== Bacillus subtilis Zinc-specific metallo-regulatory protein (zur) ==

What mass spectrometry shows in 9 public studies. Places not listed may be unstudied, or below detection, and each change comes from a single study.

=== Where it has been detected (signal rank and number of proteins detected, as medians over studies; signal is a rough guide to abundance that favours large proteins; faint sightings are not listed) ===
- cultured cells	rank 710 of 1600 (6 studies, 430 to 1000)
- pellicle biofilm	rank 1100 of 2500 (1 study)
- spores and germinating cells	rank 880 of 1500 (1 study)

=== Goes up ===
- cytosolic fraction of Bacillus subtilis 168 carrying pRAG3::isaA grown in LB medium; subtilin-induced IsaA production (2 h) vs non-induced: quantified only in IsaA induced (n=3)
- Bacillus subtilis 168 cells grown in LB; transition phase vs late exponential phase, ymcA deletion: 1.7-fold (n=4)
- Bacillus subtilis 168 cells grown in LB; transition phase vs late exponential phase, (p)ppGpp0 ymcA double mutant: 1.7-fold (n=4)
- Bacillus subtilis 168 cells grown in LB; ymcA deletion vs wild type, late exponential phase: 1.7-fold (n=4)

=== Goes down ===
- pellicle biofilm of Bacillus subtilis NCIB 3610; 20 h vs 8 h of biofilm growth: 55-fold (n=3)
- pellicle biofilm of Bacillus subtilis NCIB 3610; 32 h vs 8 h of biofilm growth: 66-fold (n=3)